Proteins in human whole saliva from people with Parkinson's disease and healthy controls (1 to 235 of 470)

Whole saliva was collected in the morning with a commercial saliva collection kit from people with Parkinson's disease and from age- and sex-matched healthy adults. Participants had rinsed their mouths with water beforehand and were non-smokers. The proteins were digested with trypsin and identified by label-free LC-MS/MS. The study was motivated by the observation that the submandibular glands often carry Lewy pathology in Parkinson's disease.

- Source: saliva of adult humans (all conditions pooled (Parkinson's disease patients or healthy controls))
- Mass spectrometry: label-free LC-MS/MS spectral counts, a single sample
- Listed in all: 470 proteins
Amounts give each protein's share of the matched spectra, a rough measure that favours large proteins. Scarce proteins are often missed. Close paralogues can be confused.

- MUC5B Mucin-5B: 4.4%
- ALB Albumin: 4.1%
- KRT13 Keratin, type I cytoskeletal 13: 2.8%
- CST1 Cystatin-SN: 2.6%
- CST4 Cystatin-S: 2.4%
- P0DOX7 Immunoglobulin kappa light chain: 1.7%
- KRT4 Keratin, type II cytoskeletal 4: 1.6%
- AMY1A Alpha-amylase 1A: 1.5%
- PIGR Polymeric immunoglobulin receptor: 1.3%
- S100A9 Protein S100-A9: 1.1%
- CSTB Cystatin-B: 1.1%
- LTF Lactotransferrin: 1%
- IGHA1 Immunoglobulin heavy constant alpha 1: 1%
- KRT5 Keratin, type II cytoskeletal 5: 0.97%
- PIP Prolactin-inducible protein: 0.96%
- GSTP1 Glutathione S-transferase P: 0.95%
- MYH9 Myosin-9: 0.88%
- ACTB Actin, cytoplasmic 1: 0.88%
- ACTN4 Alpha-actinin-4: 0.83%
- AZGP1 Zinc-alpha-2-glycoprotein: 0.83%
- CRNN Cornulin: 0.79%
- TGM3 Protein-glutamine gamma-glutamyltransferase E: 0.75%
- P4HB Protein disulfide-isomerase: 0.7%
- ANXA1 Annexin A1: 0.69%
- TF Serotransferrin: 0.67%
- SFN 14-3-3 protein sigma: 0.65%
- CA6 Carbonic anhydrase 6: 0.64%
- PKM Pyruvate kinase PKM: 0.63%
- C3 Complement C3: 0.63%
- HBB Hemoglobin subunit beta: 0.63%
- LPO Lactoperoxidase: 0.63%
- FCGBP IgGFc-binding protein: 0.62%
- DSP Desmoplakin: 0.59%
- ENO1 Alpha-enolase: 0.59%
- SPRR3 Small proline-rich protein 3: 0.57%
- PFN1 Profilin-1: 0.55%
- MPO Myeloperoxidase: 0.54%
- S100A8 Protein S100-A8: 0.54%
- PGD 6-phosphogluconate dehydrogenase, decarboxylating: 0.53%
- SERPINB1 Leukocyte elastase inhibitor: 0.49%
- ZG16B Pancreatic adenocarcinoma up-regulated factor: 0.47%
- HPX Hemopexin: 0.46%
- HSPA1A Heat shock 70 kDa protein 1A: 0.46%
- KRT14 Keratin, type I cytoskeletal 14: 0.46%
- HSP90AB1 Heat shock protein HSP 90-beta: 0.46%
- PPL Periplakin: 0.44%
- KRT6A Keratin, type II cytoskeletal 6A: 0.43%
- HBA1 Hemoglobin subunit alpha: 0.43%
- SPRR1A Cornifin-A: 0.41%
- BPIFB2 BPI fold-containing family B member 2: 0.41%
- P0DOX8 Immunoglobulin lambda-1 light chain: 0.4%
- FABP5 Fatty acid-binding protein 5: 0.4%
- DMBT1 Scavenger receptor cysteine-rich domain-containing protein DMBT1: 0.4%
- GAPDH Glyceraldehyde-3-phosphate dehydrogenase: 0.4%
- IGHG2 Immunoglobulin heavy constant gamma 2: 0.4%
- BPIFA2 BPI fold-containing family A member 2: 0.39%
- LCP1 Plastin-2: 0.39%
- GSN Gelsolin: 0.39%
- IGLC2 Immunoglobulin lambda constant 2: 0.38%
- YWHAZ 14-3-3 protein zeta/delta: 0.37%
- EZR Ezrin: 0.37%
- HSPA8 Heat shock cognate 71 kDa protein: 0.36%
- AHNAK Neuroblast differentiation-associated protein AHNAK: 0.36%
- APOA1 Apolipoprotein A-I: 0.35%
- TXN Thioredoxin: 0.34%
- P0DOX2 Immunoglobulin alpha-2 heavy chain: 0.34%
- SERPINB3 Serpin B3: 0.34%
- HSPA5 Endoplasmic reticulum chaperone BiP: 0.34%
- PPIA Peptidyl-prolyl cis-trans isomerase A: 0.33%
- ALDOA Fructose-bisphosphate aldolase A: 0.33%
- EEF2 Elongation factor 2: 0.33%
- SERPINA1 Alpha-1-antitrypsin: 0.31%
- SERPINB5 Serpin B5: 0.31%
- IL1RN Interleukin-1 receptor antagonist protein: 0.3%
- CSTA Cystatin-A: 0.3%
- VIM Vimentin: 0.3%
- LDHA L-lactate dehydrogenase A chain: 0.29%
- TKT Transketolase: 0.29%
- JCHAIN Immunoglobulin J chain: 0.29%
- ERO1A ERO1-like protein alpha: 0.28%
- FGB Fibrinogen beta chain: 0.28%
- A2M Alpha-2-macroglobulin: 0.27%
- PYGL Glycogen phosphorylase, liver form: 0.27%
- P0DOX5 Immunoglobulin gamma-1 heavy chain: 0.27%
- KRT78 Keratin, type II cytoskeletal 78: 0.27%
- HSPB1 Heat shock protein beta-1: 0.26%
- SERPINB13 Serpin B13: 0.26%
- TCN1 Transcobalamin-1: 0.26%
- ALDH3A1 Aldehyde dehydrogenase, dimeric NADP-preferring: 0.26%
- HP Haptoglobin: 0.25%
- NPEPPS Puromycin-sensitive aminopeptidase: 0.25%
- LTA4H Leukotriene A-4 hydrolase: 0.25%
- MMP9 Matrix metalloproteinase-9: 0.24%
- BPIFB1 BPI fold-containing family B member 1: 0.23%
- S100A7 Protein S100-A7: 0.23%
- KLK1 Kallikrein-1: 0.23%
- KRT76 Keratin, type II cytoskeletal 2 oral: 0.22%
- MDH2 Malate dehydrogenase, mitochondrial: 0.22%
- TPI1 Triosephosphate isomerase: 0.22%
- ANXA2 Annexin A2: 0.22%
- CALML5 Calmodulin-like protein 5: 0.21%
- KRT16 Keratin, type I cytoskeletal 16: 0.21%
- EEF1A1 Elongation factor 1-alpha 1: 0.21%
- CALR Calreticulin: 0.21%
- PGAM1 Phosphoglycerate mutase 1: 0.21%
- ACTN1 Alpha-actinin-1: 0.21%
- CAP1 Adenylyl cyclase-associated protein 1: 0.2%
- PSAP Prosaposin: 0.2%
- TALDO1 Transaldolase: 0.2%
- DSG3 Desmoglein-3: 0.2%
- IQGAP1 Ras GTPase-activating-like protein IQGAP1: 0.2%
- DSC2 Desmocollin-2: 0.2%
- CAT Catalase: 0.2%
- PRDX1 Peroxiredoxin-1: 0.2%
- PDIA3 Protein disulfide-isomerase A3: 0.2%
- PGK1 Phosphoglycerate kinase 1: 0.2%
- GPI Glucose-6-phosphate isomerase: 0.2%
- MUC7 Mucin-7: 0.19%
- CES1 Liver carboxylesterase 1: 0.19%
- CLCA4 Calcium-activated chloride channel regulator 4: 0.19%
- C4B Complement C4-B: 0.19%
- LCN1 Lipocalin-1: 0.19%
- LGALS3BP Galectin-3-binding protein: 0.19%
- LYZ Lysozyme C: 0.19%
- CALML3 Calmodulin-like protein 3: 0.19%
- HSP90AA1 Heat shock protein HSP 90-alpha: 0.19%
- YWHAE 14-3-3 protein epsilon: 0.19%
- FLNA Filamin-A: 0.19%
- PLS3 Plastin-3: 0.19%
- SPRR2B Small proline-rich protein 2B: 0.18%
- LCN2 Neutrophil gelatinase-associated lipocalin: 0.18%
- NAMPT Nicotinamide phosphoribosyltransferase: 0.18%
- PRDX6 Peroxiredoxin-6: 0.18%
- IVL Involucrin: 0.18%
- UBA52 Ubiquitin-ribosomal protein eL40 fusion protein: 0.17%
- CST3 Cystatin-C: 0.17%
- SPINK5 Serine protease inhibitor Kazal-type 5: 0.17%
- ECM1 Extracellular matrix protein 1: 0.17%
- NME2 Nucleoside diphosphate kinase B: 0.17%
- PDCD6IP Programmed cell death 6-interacting protein: 0.16%
- EVPL Envoplakin: 0.16%
- GDI2 Rab GDP dissociation inhibitor beta: 0.16%
- CST5 Cystatin-D: 0.16%
- ANXA3 Annexin A3: 0.16%
- CTSG Cathepsin G: 0.16%
- PRDX5 Peroxiredoxin-5, mitochondrial: 0.15%
- NUCB2 Nucleobindin-2: 0.15%
- TUBB Tubulin beta chain: 0.15%
- FGG Fibrinogen gamma chain: 0.15%
- DSG1 Desmoglein-1: 0.15%
- ARHGDIB Rho GDP-dissociation inhibitor 2: 0.14%
- SPARCL1 SPARC-like protein 1: 0.14%
- SULT2B1 Sulfotransferase 2B1: 0.14%
- NCCRP1 F-box only protein 50: 0.14%
- LEG1 Protein LEG1 homolog: 0.14%
- CES2 Cocaine esterase: 0.14%
- ALDH2 Aldehyde dehydrogenase, mitochondrial: 0.14%
- TUBA1B Tubulin alpha-1B chain: 0.14%
- MSN Moesin: 0.14%
- FASN Fatty acid synthase: 0.14%
- UBA1 Ubiquitin-like modifier-activating enzyme 1: 0.14%
- CLIC1 Chloride intracellular channel protein 1: 0.13%
- TTR Transthyretin: 0.13%
- ACTR3 Actin-related protein 3: 0.13%
- TARS1 Threonine--tRNA ligase 1, cytoplasmic: 0.13%
- PEBP1 Phosphatidylethanolamine-binding protein 1: 0.13%
- G6PD Glucose-6-phosphate 1-dehydrogenase: 0.13%
- GBP6 Guanylate-binding protein 6: 0.13%
- PYGB Glycogen phosphorylase, brain form: 0.12%
- HSP90B1 Endoplasmin: 0.12%
- ITGAM Integrin alpha-M: 0.12%
- ARPC2 Actin-related protein 2/3 complex subunit 2: 0.12%
- CBR1 Carbonyl reductase [NADPH] 1: 0.12%
- CAST Calpastatin: 0.12%
- CLTC Clathrin heavy chain 1: 0.12%
- IGKV3-20 Immunoglobulin kappa variable 3-20: 0.12%
- SLPI Antileukoproteinase: 0.12%
- HRNR Hornerin: 0.11%
- CLU Clusterin: 0.11%
- ARHGDIA Rho GDP-dissociation inhibitor 1: 0.11%
- CORO1A Coronin-1A: 0.11%
- LGALS3 Galectin-3: 0.11%
- CAPN1 Calpain-1 catalytic subunit: 0.11%
- LDHB L-lactate dehydrogenase B chain: 0.11%
- VCP Transitional endoplasmic reticulum ATPase: 0.11%
- QSOX1 Sulfhydryl oxidase 1: 0.11%
- TPM4 Tropomyosin alpha-4 chain: 0.11%
- MYL6 Myosin light polypeptide 6: 0.11%
- GC Vitamin D-binding protein: 0.11%
- PNP Purine nucleoside phosphorylase: 0.11%
- CAPZB F-actin-capping protein subunit beta: 0.11%
- GSTO1 Glutathione S-transferase omega-1: 0.099%
- PGM2 Phosphopentomutase: 0.099%
- B2M Beta-2-microglobulin: 0.099%
- CST2 Cystatin-SA: 0.099%
- MNDA Myeloid cell nuclear differentiation antigen: 0.099%
- PGM1 Phosphoglucomutase-1: 0.099%
- BPIFA1 BPI fold-containing family A member 1: 0.099%
- RAB1A/RAB1B Ras-related protein Rab-1A: 0.099%
- TGM1 Protein-glutamine gamma-glutamyltransferase K: 0.099%
- ITGB2 Integrin beta-2: 0.099%
- ALDH9A1 4-trimethylaminobutyraldehyde dehydrogenase: 0.099%
- CP Ceruloplasmin: 0.099%
- ANXA6 Annexin A6: 0.099%
- IDH1 Isocitrate dehydrogenase [NADP] cytoplasmic: 0.099%
- HSPA4 Heat shock 70 kDa protein 4: 0.099%
- A1BG Alpha-1B-glycoprotein: 0.099%
- PSME1 Proteasome activator complex subunit 1: 0.099%
- EEF1G Elongation factor 1-gamma: 0.099%
- DSTN Destrin: 0.099%
- SOD1 Superoxide dismutase [Cu-Zn]: 0.099%
- LGALS7 Galectin-7: 0.099%
- HOPX Homeodomain-only protein: 0.099%
- CALU Calumenin: 0.089%
- WFDC2 WAP four-disulfide core domain protein 2: 0.089%
- PRTN3 Myeloblastin: 0.089%
- DCD Dermcidin: 0.089%
- IGHG3 Immunoglobulin heavy constant gamma 3: 0.089%
- NHERF1 Na(+)/H(+) exchange regulatory cofactor NHE-RF1: 0.089%
- CRISP3 Cysteine-rich secretory protein 3: 0.089%
- CAMP Cathelicidin antimicrobial peptide: 0.089%
- DBI Acyl-CoA-binding protein: 0.089%
- AHCY Adenosylhomocysteinase: 0.089%
- TAGLN2 Transgelin-2: 0.089%
- S100A11 Protein S100-A11: 0.089%
- CDH1 Cadherin-1: 0.089%
- PPIB Peptidyl-prolyl cis-trans isomerase B: 0.089%
- OLFM4 Olfactomedin-4: 0.089%
- IGHM Immunoglobulin heavy constant mu: 0.089%
- YWHAB 14-3-3 protein beta/alpha: 0.089%
- ENDOU Uridylate-specific endoribonuclease: 0.089%
- BASP1 Brain acid soluble protein 1: 0.089%
- ACTR2 Actin-related protein 2: 0.089%
- ADH7 All-trans-retinol dehydrogenase [NAD(+)] ADH7: 0.079%
- IL36A Interleukin-36 alpha: 0.079%

Secreted salivary-gland products sit near the top, including mucin-5B, the cystatins SN and S, alpha-amylase, lactoperoxidase, carbonic anhydrase 6 and the polymeric immunoglobulin receptor. Markers of non-keratinized oral epithelium (keratins 13 and 4, cornulin, small proline-rich protein 3) are also prominent, reflecting cells shed from the mouth lining. Albumin, hemoglobin, hemopexin and the neutrophil proteins myeloperoxidase and S100-A8/A9 show that whole saliva also carries plasma leakage and leukocytes. Values are each protein's share of all spectral counts, not absolute amounts.